Procr (Endothelial protein C receptor), Mus musculus

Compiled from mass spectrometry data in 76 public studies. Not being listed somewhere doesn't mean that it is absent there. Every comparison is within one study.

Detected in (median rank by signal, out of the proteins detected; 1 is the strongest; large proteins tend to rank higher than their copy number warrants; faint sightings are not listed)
  ascites; #440 of 1500 (2 studies, 430 to 450)
  amniotic fluid; #280 of 530 (1 study)
  bEnd.3 cells; #890 of 5300 (2 studies, 340 to 1400)
  blood plasma; #470 of 1300 (4 studies, 350 to 670)
  Hepa 1-6 cells; #940 of 4500 (1 study)
  superior mesenteric artery; #720 of 2400 (1 study)
  subcutaneous white adipose tissue; #1500 of 6900 (2 studies, 1500 to 1600)
  aorta; #1500 of 4400 (3 studies, 1400 to 2000)
  cerebrospinal fluid; #1100 of 2200 (1 study)
  sciatic nerve; #2000 of 6700 (4 studies, 1900 to 2300)
  tenocytes; #2100 of 6200 (1 study)
  thoracic aorta; #2600 of 7900 (1 study)
  iKras PDAC cells; #2300 of 5100 (1 study)
  small cell lung cancer cells; #2600 of 5700 (1 study)
  kidney glomerulus; #3400 of 8800 (1 study)
  intestine; #3300 of 7800 (2 studies, 2900 to 3600)
  granulosa cells; #2100 of 3200 (1 study)
  MEF cells; #2700 of 5100 (1 study)
  jejunum; #3400 of 7600 (2 studies, 1200 to 5500)
  epididymal white adipose tissue; #3200 of 6700 (2 studies, 2300 to 4200)
  calvarial osteoblasts; #2900 of 4800 (1 study)
  spleen; #3800 of 8500 (4 studies, 2300 to 4800)
  stomach; #3800 of 8000 (2 studies, 3300 to 4300)
  bone marrow-derived macrophages; #3500 of 6400 (2 studies, 2900 to 4000)
  colon epithelial cells; #3100 of 4700 (1 study)
  liver sinusoidal endothelial cells; #3800 of 6500 (1 study)
  pancreatic cancer cells; #4100 of 7100 (1 study)
  embryonic fibroblasts; #4200 of 7600 (4 studies, 3000 to 5400)
  kidney; #3900 of 6400 (2 studies, 3800 to 4000)
  skeletal muscle; #4000 of 6500 (3 studies, 2800 to 4300)
  gonadal white adipocytes; #4400 of 7600 (1 study)
  lung fibroblasts; #4300 of 7100 (1 study)
  podocytes; #4500 of 7400 (1 study)
  subcutaneous adipose tissue; #5000 of 8700 (1 study)
  small intestine; #4600 of 6900 (1 study)
  pancreas; #4800 of 7400 (2 studies, 4300 to 5400)
  liver; #5000 of 7700 (2 studies, 4400 to 5700)
  visceral adipose tissue; #5400 of 8700 (1 study)
  colon; #5700 of 9400 (2 studies, 4700 to 6600)

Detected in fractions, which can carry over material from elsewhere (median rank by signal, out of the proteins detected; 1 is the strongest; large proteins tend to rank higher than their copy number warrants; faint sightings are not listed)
  small intestinal epithelial cells, membranes; #130 of 6400 (1 study)
  brain endothelial cells, culture medium; #96 of 2000 (1 study)
  small intestinal epithelial cells, cytosol; #360 of 4900 (1 study)
  pancreatic cancer cells, cell surface; #140 of 590 (1 study)
  embryonic fibroblasts, cell surface; #140 of 570 (1 study)
  gonadal white adipocytes, culture medium; #530 of 6900 (1 study)
  cancer-associated fibroblasts, culture medium; #380 of 3400 (1 study)
  8661 pancreatic cancer cells, culture medium; #400 of 2600 (1 study)
  pancreatic cancer cells, culture medium; #460 of 2800 (1 study)
  E0771 LM2 cells, plasma membrane; #580 of 3300 (1 study)
  9091 pancreatic cancer cells, culture medium; #650 of 2700 (1 study)
  brain endothelial cells, extracellular vesicles; #1200 of 4900 (1 study)
  brain microvessels, microvascular fragments; #2700 of 9100 (1 study)

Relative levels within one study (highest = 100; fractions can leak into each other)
  sciatic nerve 100, dorsal root ganglion 20
  fractions of 4T1 cells: motile vesicles 100, small extracellular vesicles 16, 2800 g pellet 16, blebbisomes 14, down to large extracellular vesicles 9

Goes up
  secreted proteins in concentrated culture supernatant of mouse 9091 pancreatic cancer cells | trametinib plus nintedanib (7 days) vs untreated | 1.7-fold (n=3)
  membrane fraction of bone marrow cells from INR leukemic mice cultured ex vivo | methyl beta-cyclodextrin (24 h) vs vehicle | 2.6-fold (n=3)
  cytoplasmic fraction of bone marrow cells from INR leukemic mice co-cultured with bone marrow endothelial cells | Compound 27 Elovl1 inhibitor (5 days) vs vehicle | 3-fold (n=3)
  membrane fraction of bone marrow cells from INR leukemic mice co-cultured with bone marrow endothelial cells | Compound 27 Elovl1 inhibitor (7 days) vs vehicle | 1.9-fold (n=3)
  Slc33a1 knockout KPK mouse lung cancer cells | Slc33a1 knockout with empty vector vs Slc33a1 cDNA add-back | 1.7-fold (n=3)
  liver of mice | CDAHFD vs regular chow | 1.6-fold (n=6)
  quiescent primary lung fibroblasts from mice, grown to confluence in culture | 450 mOsm/l medium vs 350 mOsm/l control, both at 37 °C | 1.6-fold (n=2)
  mouse NIH-3T3 fibroblasts | valinomycin with oleic acid vs valinomycin alone | quantified only in Valinomycin + oleic acid (n=3)
  pancreas of mice | cerulein-induced acute pancreatitis vs sham | 2.6-fold (n=6)
  serum-free conditioned medium of mouse RAW264.7 macrophage cells | DMXAA (4 h) vs DMSO | 1.5-fold (n=3)
  serum-free culture medium (secretome) of mouse RAW264.7 macrophages | repeated LPS stimulation (LPS-tolerant) vs untreated | quantified only in LPS tolerant (n=4)
  serum-free culture medium (secretome) of mouse RAW264.7 macrophages | repeated LPS stimulation (LPS-tolerant) vs single LPS stimulation | quantified only in LPS tolerant (n=4)
  right ventricle of mice | Pkp2 conditional knockout vs control | 1.5-fold (n=5)
  spleen of C57BL/6J mice | 4 weeks vs 1 week of age | 1.8-fold (n=10)
  murine T cells | hypoxia vs normoxia, wild type | 6.5-fold (n=4)

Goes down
  cultured dorsal root ganglion explants of adult wild-type mice | oxaliplatin (50 uM, 48 h) vs vehicle | 1.8-fold (n=4)
  mouse embryonic fibroblasts and early iPSC colonies during reprogramming with Yamanaka factors | CYLD-deficient vs wild-type, day 4 of reprogramming | 1.6-fold (n=3)
  mouse embryonic fibroblasts and early iPSC colonies during reprogramming with Yamanaka factors | day 3 vs day 0 of reprogramming, CYLD-deficient | 2.8-fold (n=3)
  mouse EPP2 pancreatic cancer cells with doxycycline-induced Cas9 | Elp3 knockout vs control, both DMSO | 2-fold (n=5)
  medium conditioned for 24 h by gonadal white adipose tissue adipocytes from high-fat-diet-fed mice | medium from Atg7 knockout adipocytes vs medium from wild type adipocytes, both on high-fat diet | 2.7-fold (n=4)
  cell-surface proteins captured from mouse M1 myeloid leukemia cells | MARCH1 overexpression vs control vector | quantified only in control (n=5)
  conditioned medium of cultured pancreatic cancer cells derived from KPCP mouse tumors | BB94 vs DMSO | 11-fold (n=3)
  subcutaneous white adipose tissue of adult male C57BL/6 mice | high-fat diet vs control diet | 2.4-fold (n=6)
  superior mesenteric artery of 14-week-old mice | smooth muscle-specific LRP1 knockout vs wild type | quantified only in wild type (n=4)
  murine T cells | IRE1 knockout vs wild type | 1.8-fold (n=3)

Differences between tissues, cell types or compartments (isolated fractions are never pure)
  extracellular vesicles from mouse 4T1 breast cancer cells | MoVes vs small EVs | 7.1-fold higher (n=3)
  extracellular vesicles from mouse 4T1 breast cancer cells | MoVes vs large EVs | 9.7-fold higher (n=3)